## meis1b (Meis homeobox 1 b), Danio rerio

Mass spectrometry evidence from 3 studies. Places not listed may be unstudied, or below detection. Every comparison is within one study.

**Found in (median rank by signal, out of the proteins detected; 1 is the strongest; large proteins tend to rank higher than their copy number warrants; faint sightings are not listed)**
- larva  no. 2400 of 6000 (1 study)
- larval trunk  no. 2800 of 5700 (1 study)
- PAC2 cells  no. 3700 of 6400 (1 study)